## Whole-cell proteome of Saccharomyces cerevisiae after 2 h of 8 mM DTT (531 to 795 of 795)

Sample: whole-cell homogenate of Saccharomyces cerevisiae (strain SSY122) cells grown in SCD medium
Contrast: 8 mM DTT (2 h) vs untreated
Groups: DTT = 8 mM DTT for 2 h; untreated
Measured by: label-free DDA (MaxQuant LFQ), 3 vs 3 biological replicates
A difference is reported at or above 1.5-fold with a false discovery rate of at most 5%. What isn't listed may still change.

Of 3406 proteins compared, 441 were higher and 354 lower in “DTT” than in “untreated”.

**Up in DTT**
Gene name	Protein id	Protein	Factor	Consistent replicates	q
LAG2	Q92325	Cullin-associated NEDD8-dissociated protein 1 homolog	2.1×	3/3	0.01
TMA17	Q12513	Translation machinery-associated protein 17	2.1×	3/3	0.02
ARI1	P53111	NADPH-dependent aldehyde reductase ARI1	2.1×	3/3	0.0005
GPC1	P48236	Glycerophosphocholine acyltransferase 1	2.1×	3/3	0.03
YKL091C	P33324	CRAL-TRIO domain-containing protein YKL091C	2.1×	3/3	0.007
GCY1	P14065	Glycerol 2-dehydrogenase (NADP(+))	2.1×	3/3	0.002
SFB2	P53953	SED5-binding protein 2	2.1×	3/3	0.001
FDC1	Q03034	Ferulic acid decarboxylase 1	2.1×	3/3	0.0004
MRP8	P35719	Uncharacterized protein MRP8	2×	3/3	0.0008
PGM2	P37012	Phosphoglucomutase 2	2×	3/3	0.02
YPD1	Q07688	Phosphorelay intermediate protein YPD1	2×	3/3	0.001
HSF1	P10961	Heat shock transcription factor	2×	3/3	0.03
MOB2	P43563	CBK1 kinase activator protein MOB2	2×	3/3	0.01
PMI40	P29952	Mannose-6-phosphate isomerase	2×	3/3	0.0004
ARA1	P38115	D-arabinose dehydrogenase [NAD(P)+] heavy chain	2×	3/3	0.003
YHR112C	P38716	Uncharacterized trans-sulfuration enzyme YHR112C	2×	3/3	0.001
MED4	Q12343	Mediator of RNA polymerase II transcription subunit 4	2×	3/3	0.009
SMF3	Q12078	Iron transporter SMF3	2×	3/3	0.006
MAG2	Q06436	E3 ubiquitin-protein ligase MAG2	2×	3/3	0.01
MHP1	P43638	MAP-homologous protein 1	2×	3/3	0.01
HSP78	P33416	Heat shock protein 78, mitochondrial	2×	3/3	0.0003
KRE5	P22023	Killer toxin-resistance protein 5	2×	3/3	0.001
YLR225C	Q05948	Uncharacterized SVF1-like protein YLR225C	2×	3/3	0.005
BNA5	Q05979	Kynureninase	2×	3/3	0.001
LSC2	P53312	Succinate--CoA ligase [ADP-forming] subunit beta, mitochondrial	2×	3/3	0.0009
ALG12	P53730	Dol-P-Man:Man(7)GlcNAc(2)-PP-Dol alpha-1,6-mannosyltransferase	2×	3/3	0.001
RDL1	Q12305	Thiosulfate:glutathione sulfurtransferase	2×	3/3	0.001
KIN1	P13185	Serine/threonine protein kinase KIN1	2×	3/3	0.004
RER2	P35196	Dehydrodolichyl diphosphate synthase complex subunit RER2	2×	3/3	0.006
FBP26	P32604	Fructose-2,6-bisphosphatase	2×	3/3	0.003
KRE9	P39005	Cell wall synthesis protein KRE9	1.9×	3/3	0.002
PEX30	Q06169	Peroxisomal membrane protein PEX30	1.9×	3/3	0.008
RRD1	P40454	Serine/threonine-protein phosphatase 2A activator 1	1.9×	3/3	0.05
THP3	Q12049	Protein THP3	1.9×	3/3	0.009
DFR1	P07807	Dihydrofolate reductase	1.9×	3/3	0.01
PAN2	P53010	PAN2-PAN3 deadenylation complex catalytic subunit PAN2	1.9×	3/3	0.03
SOL1	P50278	6-phosphogluconolactonase-like protein 1	1.9×	3/3	0.004
VPS21	P36017	Vacuolar protein sorting-associated protein 21	1.9×	3/3	0.01
PDR5	P33302	Pleiotropic ABC efflux transporter of multiple drugs	1.9×	3/3	0.0006
TCO89	Q08921	Target of rapamycin complex 1 subunit TCO89	1.9×	3/3	0.04
PBA1	Q05778	Proteasome chaperone 1	1.9×	3/3	0.002
GOR1	P53839	Glyoxylate reductase 1	1.9×	3/3	0.01
NPL4	P33755	Nuclear protein localization protein 4	1.9×	3/3	0.009
YOL057W	Q08225	Probable dipeptidyl peptidase 3	1.9×	3/3	0.0005
YJR142W	P47173	Uncharacterized protein YJR142W	1.9×	3/3	0.01
DAK1	P54838	Dihydroxyacetone kinase 1	1.9×	3/3	0.0009
SUB1	P54000	RNA polymerase II transcriptional coactivator SUB1	1.9×	3/3	0.005
NPY1	P53164	NAD-capped RNA hydrolase NPY1	1.9×	3/3	0.04
YIP3	P53633	Prenylated Rab acceptor 1	1.9×	3/3	0.004
GYP5	Q12344	GTPase-activating protein GYP5	1.9×	3/3	0.04
TDH2	P00358	Glyceraldehyde-3-phosphate dehydrogenase 2	1.8×	3/3	0.01
YJL068C	P40363	S-formylglutathione hydrolase	1.8×	3/3	0.002
IGO1	P53897	mRNA stability protein IGO1	1.8×	3/3	0.01
SEC12	P11655	Guanine nucleotide-exchange factor SEC12	1.8×	3/3	0.006
DDI1	P40087	DNA damage-inducible protein 1	1.8×	3/3	0.002
TOS7	Q08157	Uncharacterized membrane protein TOS7	1.8×	3/3	0.01
CAB2	P40506	Phosphopantothenate--cysteine ligase CAB2	1.8×	3/3	0.04
PTP1	P25044	Tyrosine-protein phosphatase 1	1.8×	3/3	0.03
VPS45	P38932	Vacuolar protein sorting-associated protein 45	1.8×	3/3	0.002
LSB1	P53281	LAS seventeen-binding protein 1	1.8×	3/3	0.02
SCJ1	P25303	DnaJ-related protein SCJ1	1.8×	3/3	0.001
APS1	P35181	AP-1 complex subunit sigma-1	1.8×	3/3	0.05
KSP1	P38691	Serine/threonine-protein kinase KSP1	1.8×	2/2	0.03
CAT5	P41735	5-demethoxyubiquinone hydroxylase, mitochondrial	1.8×	3/3	0.04
AIP1	P46680	Actin-interacting protein 1	1.8×	3/3	0.0009
IES2	P40154	Ino eighty subunit 2	1.8×	3/3	0.03
SEC18	P18759	Vesicular-fusion protein SEC18	1.8×	3/3	0.001
YPI1	P43587	Type 1 phosphatases regulator YPI1	1.8×	3/3	0.02
BET4	Q00618	Geranylgeranyl transferase type-2 subunit alpha	1.8×	3/3	0.01
GET3	Q12154	ATPase GET3	1.8×	3/3	0.008
APJ1	P53940	J domain-containing protein APJ1	1.8×	3/3	0.05
MCA1	Q08601	Metacaspase-1	1.8×	3/3	0.01
VPS54	Q12071	Vacuolar protein sorting-associated protein 54	1.8×	3/3	0.01
DUG1	P43616	Cys-Gly metallodipeptidase DUG1	1.8×	3/3	0.001
TWF1	P53250	Twinfilin-1	1.8×	3/3	0.01
ATG18	P43601	Autophagy-related protein 18	1.8×	3/3	0.03
IOC2	Q12072	ISWI one complex protein 2	1.8×	3/3	0.01
GPX2	P38143	Glutathione peroxidase-like peroxiredoxin 2	1.8×	3/3	0.007
ARO9	P38840	Aromatic amino acid aminotransferase 2	1.8×	3/3	0.002
COQ4	O13525	Ubiquinone biosynthesis protein COQ4, mitochondrial	1.7×	3/3	0.03
TDA1	Q03533	Serine/threonine-protein kinase TDA1	1.7×	3/3	0.008
TRS23	Q03784	Trafficking protein particle complex subunit 23	1.7×	3/3	0.03
STB3	Q12427	Protein STB3	1.7×	3/3	0.04
VPS35	P34110	Vacuolar protein sorting-associated protein 35	1.7×	3/3	0.006
UBX4	P54730	UBX domain-containing protein 4	1.7×	3/3	0.002
KOG1	P38873	Target of rapamycin complex 1 subunit KOG1	1.7×	3/3	0.01
YET1	P35723	Endoplasmic reticulum transmembrane protein 1	1.7×	3/3	0.002
TPK3	P05986	cAMP-dependent protein kinase type 3	1.7×	3/3	0.03
SDS22	P36047	Protein phosphatase 1 regulatory subunit SDS22	1.7×	3/3	0.01
TY2B-C	P25384	Transposon Ty2-C Gag-Pol polyprotein	1.7×	3/3	0.008
BEM4	P39011	GTPase-GDP dissociation stimulator BEM4	1.7×	3/3	0.02
CDC37	P06101	Hsp90 co-chaperone Cdc37	1.7×	3/3	0.003
YNL115C	P53925	Uncharacterized vacuolar membrane protein YNL115C	1.7×	3/3	0.02
PRE4	P30657	Proteasome subunit beta type-7	1.7×	3/3	0.02
SNA4	Q07549	Protein SNA4	1.7×	3/3	0.02
TPS2	P31688	Trehalose-phosphatase	1.7×	3/3	0.01
CPR6	P53691	Peptidyl-prolyl cis-trans isomerase CPR6	1.7×	3/3	0.002
ERJ5	P43613	ER-localized J domain-containing protein 5	1.7×	3/3	0.006
LEA1	Q08963	U2 small nuclear ribonucleoprotein A'	1.7×	3/3	0.01
POP2	P39008	Poly(A) ribonuclease POP2	1.7×	3/3	0.01
PRD1	P25375	Saccharolysin	1.7×	3/3	0.001
YBL029C-A	Q3E756	UPF0768 protein YBL029C-A	1.7×	3/3	0.002
CSC1	Q06538	Calcium permeable stress-gated cation channel 1	1.7×	3/3	0.03
SLY1	P22213	Protein SLY1	1.7×	3/3	0.006
GDI1	P39958	Rab GDP-dissociation inhibitor	1.7×	3/3	0.0009
SOL2	P37262	6-phosphogluconolactonase-like protein 2	1.7×	3/3	0.01
BOS1	P25385	Protein transport protein BOS1	1.7×	3/3	0.03
RPT3	P33298	26S proteasome regulatory subunit 6B homolog	1.6×	3/3	0.05
ECM31	P38122	3-methyl-2-oxobutanoate hydroxymethyltransferase	1.6×	3/3	0.01
NMT1	P14743	Glycylpeptide N-tetradecanoyltransferase	1.6×	3/3	0.003
ECM29	P38737	Proteasome component ECM29	1.6×	3/3	0.002
VPS5	Q92331	Vacuolar protein sorting-associated protein 5	1.6×	3/3	0.01
DSD1	P53095	D-serine dehydratase	1.6×	3/3	0.005
YMR178W	Q03219	Uncharacterized protein YMR178W	1.6×	3/3	0.002
HFD1	Q04458	Fatty aldehyde dehydrogenase HFD1	1.6×	3/3	0.01
CBK1	P53894	Serine/threonine-protein kinase CBK1	1.6×	3/3	0.005
SEC17	P32602	Alpha-soluble NSF attachment protein	1.6×	3/3	0.002
UFE1	P41834	Syntaxin UFE1	1.6×	3/3	0.008
RVS167	P39743	Reduced viability upon starvation protein 167	1.6×	3/3	0.01
GRX6	Q12438	Monothiol glutaredoxin-6	1.6×	3/3	0.006
TRX2	P22803	Thioredoxin-2	1.6×	3/3	0.001
ADE16	P54113	Bifunctional purine biosynthesis protein ADE16	1.6×	3/3	0.003
HRI1	Q05905	Protein HRI1	1.6×	3/3	0.001
ROT1	Q03691	Protein ROT1	1.6×	2/2	0.03
GPI17	Q04080	GPI transamidase component GPI17	1.6×	3/3	0.007
YMR027W	Q04371	Damage-control phosphatase YMR027W	1.6×	3/3	0.004
RPN10	P38886	26S proteasome regulatory subunit RPN10	1.6×	3/3	0.006
TPO4	Q12256	Polyamine transporter 4	1.6×	3/3	0.04
EXO70	P19658	Exocyst complex component EXO70	1.6×	3/3	0.03
FAD1	P38913	Flavin adenine dinucleotide synthase	1.6×	3/3	0.04
NNR2	P36059	ATP-dependent (S)-NAD(P)H-hydrate dehydratase	1.6×	3/3	0.05
PGC1	Q08959	Phosphatidylglycerol phospholipase C	1.6×	3/3	0.03
PCS60	P38137	Oxalate--CoA ligase	1.6×	3/3	0.004
YPR172W	Q06608	Pyridoxamine 5'-phosphate oxidase homolog	1.6×	3/3	0.03
CTS1	P29029	Endochitinase	1.6×	3/3	0.006
SFB3	P38810	SED5-binding protein 3	1.6×	3/3	0.006
YPR147C	Q06522	Lipid droplet-associated triacylglycerol lipase	1.6×	3/3	0.02
GRX3	Q03835	Monothiol glutaredoxin-3	1.6×	3/3	0.02
FPR2	P32472	Peptidyl-prolyl cis-trans isomerase FPR2	1.6×	3/3	0.004
PRE3	P38624	Proteasome subunit beta type-1	1.6×	3/3	0.001
ARE2	P53629	Sterol O-acyltransferase 2	1.6×	3/3	0.008
RQT4	P36119	RQC trigger complex subunit RQT4	1.6×	3/3	0.03
PCF11	P39081	Protein PCF11	1.6×	3/3	0.02
RFA3	P26755	Replication factor A protein 3	1.6×	3/3	0.03
CUE5	Q08412	Ubiquitin-binding protein CUE5	1.6×	3/3	0.01
SED5	Q01590	Integral membrane protein SED5	1.6×	3/3	0.01
NAB2	P32505	Nuclear polyadenylated RNA-binding protein NAB2	1.6×	3/3	0.002
MRPL37	P36532	Large ribosomal subunit protein mL54	1.6×	3/3	0.03
RPT2	P40327	26S proteasome regulatory subunit 4 homolog	1.6×	3/3	0.001
FUS3	P16892	Mitogen-activated protein kinase FUS3	1.6×	3/3	0.02
RPN8	Q08723	26S proteasome regulatory subunit RPN8	1.5×	3/3	0.03
SEC13	Q04491	Protein transport protein SEC13	1.5×	3/3	0.006
NMA2	P53204	Nicotinamide/nicotinic acid mononucleotide adenylyltransferase 2	1.5×	3/3	0.03
PEP8	P40335	Carboxypeptidase Y-deficient protein 8	1.5×	3/3	0.01
OSH6	Q02201	Oxysterol-binding protein homolog 6	1.5×	3/3	0.008
HAL5	P38970	Serine/threonine-protein kinase HAL5	1.5×	3/3	0.007
TOR1	P35169	Serine/threonine-protein kinase TOR1	1.5×	3/3	0.03
RPT5	P33297	26S proteasome regulatory subunit 6A	1.5×	3/3	0.003
ATG33	Q06485	Autophagy-related protein 33	1.5×	3/3	0.01
SEC66	P33754	Translocation protein SEC66	1.5×	3/3	0.03
HLJ1	P48353	Protein HLJ1	1.5×	3/3	0.04
CPR1	P14832	Peptidyl-prolyl cis-trans isomerase	1.5×	3/3	0.01
JSN1	P47135	Protein JSN1	1.5×	3/3	0.04
REH1	Q06709	Cytoplasmic 60S subunit biogenesis factor REH1	1.5×	3/3	0.04
SGT1	Q08446	Protein SGT1	1.5×	3/3	0.03
MON2	P48563	Protein MON2	1.5×	3/3	0.01
GLC8	P41818	Protein GLC8	1.5×	3/3	0.01
YPK1	P12688	Serine/threonine-protein kinase YPK1	1.5×	3/3	0.007
SEC63	P14906	Protein translocation protein SEC63	1.5×	3/3	0.004
NPT1	P39683	Nicotinate phosphoribosyltransferase	1.5×	3/3	0.01
GPI16	P38875	GPI transamidase component GPI16	1.5×	3/3	0.005
DMA2	P53924	E3 ubiquitin-protein ligase DMA2	1.5×	3/3	0.05

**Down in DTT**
Gene	Accession	Name	Factor	Consistent replicates	q
IMP4	P53941	U3 small nucleolar ribonucleoprotein protein IMP4	1.6×	3/3	0.004
MRPL49	P40858	Large ribosomal subunit protein bL21m	1.6×	3/3	0.009
MGR2	Q02889	Protein MGR2	1.6×	3/3	0.04
SYG1	P40528	Protein SYG1	1.6×	3/3	0.05
ATP4	P05626	ATP synthase subunit 4, mitochondrial	1.6×	3/3	0.004
MNN11	P46985	Probable alpha-1,6-mannosyltransferase MNN11	1.6×	3/3	0.002
NRP1	P32770	Putative RNA-binding protein involved in heterochromatin assembly	1.6×	3/3	0.03
BUD22	Q04347	Bud site selection protein 22	1.6×	3/3	0.008
UTR2	P32623	Congo red hypersensitive protein 2	1.6×	3/3	0.01
ROK1	P45818	ATP-dependent RNA helicase ROK1	1.6×	3/3	0.01
GDH1	P07262	NADP-specific glutamate dehydrogenase 1	1.6×	3/3	0.001
RRP14	P36080	Ribosomal RNA-processing protein 14	1.6×	3/3	0.008
EHT1	P38295	Medium-chain fatty acid ethyl ester synthase/esterase 2	1.6×	3/3	0.002
NOP14	Q99207	Nucleolar complex protein 14	1.6×	3/3	0.01
GGC1	P38988	Mitochondrial GTP/GDP carrier protein 1	1.6×	3/3	0.005
RPS2	P25443	Small ribosomal subunit protein uS5	1.6×	3/3	0.002
NUG1	P40010	Nuclear GTP-binding protein NUG1	1.6×	3/3	0.002
SAM1	P10659	S-adenosylmethionine synthase 1	1.6×	3/3	0.002
MRP51	Q02950	Small ribosomal subunit protein bS1m	1.6×	3/3	0.004
NHP2	P32495	H/ACA ribonucleoprotein complex subunit NHP2	1.6×	3/3	0.003
DRS1	P32892	ATP-dependent RNA helicase DRS1	1.6×	3/3	0.006
YML6	P51998	Large ribosomal subunit protein uL4m	1.6×	3/3	0.01
TRZ1	P36159	Ribonuclease Z	1.6×	3/3	0.02
PTC2	P39966	Protein phosphatase 2C homolog 2	1.6×	3/3	0.002
RPS3	P05750	Small ribosomal subunit protein uS3	1.6×	3/3	0.04
MAK21	Q12176	Ribosome biogenesis protein MAK21	1.6×	3/3	0.003
UTP21	Q06078	U3 small nucleolar RNA-associated protein 21	1.6×	3/3	0.004
MRPL20	P22354	Large ribosomal subunit protein mL58	1.6×	3/3	0.02
CDS1	P38221	Phosphatidate cytidylyltransferase	1.6×	3/3	0.005
DBP9	Q06218	ATP-dependent RNA helicase DBP9	1.6×	3/3	0.003
HYP2	P23301	Eukaryotic translation initiation factor 5A-1	1.6×	3/3	0.02
STM1	P39015	Suppressor protein STM1	1.6×	3/3	0.002
RPS25A/RPS25B	Q3E792	Small ribosomal subunit protein eS25A	1.6×	3/3	0.005
ENP1	P38333	Essential nuclear protein 1	1.6×	3/3	0.02
SGD1	Q06132	Suppressor of glycerol defect protein 1	1.6×	3/3	0.01
ERB1	Q04660	Ribosome biogenesis protein ERB1	1.6×	3/3	0.002
TOP2	P06786	DNA topoisomerase 2	1.6×	3/3	0.002
RSA4	P25382	Ribosome assembly protein 4	1.6×	3/3	0.01
NUC1	P08466	Mitochondrial nuclease	1.6×	3/3	0.003
DIP5	P53388	Dicarboxylic amino acid permease	1.6×	3/3	0.007
EBP2	P36049	rRNA-processing protein EBP2	1.6×	3/3	0.002
RKI1	Q12189	Ribose-5-phosphate isomerase	1.6×	3/3	0.006
HIS4	P00815	Histidine biosynthesis trifunctional protein	1.6×	3/3	0.002
YEF3	P16521	Elongation factor 3A	1.6×	3/3	0.002
YMC1	P32331	Mitochondrial glycine transporter YMC1	1.6×	3/3	0.004
RPC34	P32910	DNA-directed RNA polymerase III subunit RPC6	1.6×	3/3	0.04
SOD1	P00445	Superoxide dismutase [Cu-Zn]	1.6×	3/3	0.007
NOP7	P53261	Pescadillo homolog	1.6×	3/3	0.003
ATP20	Q12233	ATP synthase subunit g, mitochondrial	1.6×	3/3	0.007
NOP1	P15646	rRNA 2'-O-methyltransferase fibrillarin	1.6×	3/3	0.01
EIS1	Q05050	Eisosome protein 1	1.5×	3/3	0.001
DUS1	P53759	tRNA-dihydrouridine(16/17) synthase [NAD(P)(+)]	1.5×	3/3	0.01
SPT15	P13393	TATA-box-binding protein	1.5×	3/3	0.04
ATP14	Q12349	ATP synthase subunit H, mitochondrial	1.5×	3/3	0.02
DAS2	Q12084	Putative uridine kinase DAS2	1.5×	3/3	0.02
MXR1	P40029	Peptide methionine sulfoxide reductase	1.5×	3/3	0.006
HHO1	P53551	Histone H1	1.5×	3/3	0.006
SWD2	P36104	COMPASS component SWD2	1.5×	3/3	0.01
IPI3	P53877	Pre-rRNA-processing protein IPI3	1.5×	3/3	0.007
RPL33B	P41056	Large ribosomal subunit protein eL33B	1.5×	3/3	0.01
RPS21A	P0C0V8	Small ribosomal subunit protein eS21A	1.5×	3/3	0.01
LOC1	P43586	60S ribosomal subunit assembly/export protein LOC1	1.5×	3/3	0.01
YCR087C-A	P37263	UPF0743 protein YCR087C-A	1.5×	3/3	0.01
NOC4	Q06512	Nucleolar complex protein 4	1.5×	3/3	0.007
RPS1A	P33442	Small ribosomal subunit protein eS1A	1.5×	3/3	0.002
HPT1	Q04178	Hypoxanthine-guanine phosphoribosyltransferase	1.5×	3/3	0.006
NOC2	P39744	Nucleolar complex protein 2	1.5×	3/3	0.003
CMS1	Q07897	Protein CMS1	1.5×	3/3	0.004
AAC1	P04710	ADP,ATP carrier protein 1	1.5×	3/3	0.005
GUA1	P38625	GMP synthase [glutamine-hydrolyzing]	1.5×	3/3	0.01
RRP9	Q06506	Ribosomal RNA-processing protein 9	1.5×	3/3	0.01
TSR1	Q07381	Ribosome biogenesis protein TSR1	1.5×	3/3	0.01
MAK5	P38112	ATP-dependent RNA helicase MAK5	1.5×	3/3	0.002
ECM1	P39715	Shuttling pre-60S factor ECM1	1.5×	3/3	0.01
UTP6	Q02354	U3 small nucleolar RNA-associated protein 6	1.5×	3/3	0.003
NOP9	P47077	Nucleolar protein 9	1.5×	3/3	0.004
NMD3	P38861	60S ribosomal export protein NMD3	1.5×	3/3	0.002
ENP2	P48234	Ribosome biogenesis protein ENP2	1.5×	3/3	0.006
TYW1	Q08960	S-adenosyl-L-methionine-dependent tRNA 4-demethylwyosine synthase	1.5×	3/3	0.03
ECM16	Q04217	Probable ATP-dependent RNA helicase DHR1	1.5×	3/3	0.02
DBP6	P53734	ATP-dependent RNA helicase DBP6	1.5×	3/3	0.005
CBP6	P07253	Cytochrome B pre-mRNA-processing protein 6	1.5×	3/3	0.01
GEP4	P38812	Phosphatidylglycerophosphatase GEP4, mitochondrial	1.5×	3/3	0.03
UTP8	P53276	U3 small nucleolar RNA-associated protein 8	1.5×	3/3	0.009
TIF11	P38912	Eukaryotic translation initiation factor 1A	1.5×	3/3	0.006
PET9	P18239	ADP,ATP carrier protein 2	1.5×	3/3	0.04
PWP2	P25635	Periodic tryptophan protein 2	1.5×	3/3	0.01
ODC2	Q99297	Mitochondrial 2-oxodicarboxylate carrier 2	1.5×	3/3	0.03
GAS3	Q03655	Probable 1,3-beta-glucanosyltransferase GAS3	1.5×	3/3	0.01
IMP3	P32899	U3 small nucleolar ribonucleoprotein protein IMP3	1.5×	3/3	0.003
URB1	P34241	Nucleolar pre-ribosomal-associated protein 1	1.5×	3/3	0.003
SSB1	P11484	Ribosome-associated molecular chaperone SSB1	1.5×	3/3	0.002
NAN1	Q02931	NET1-associated nuclear protein 1	1.5×	3/3	0.002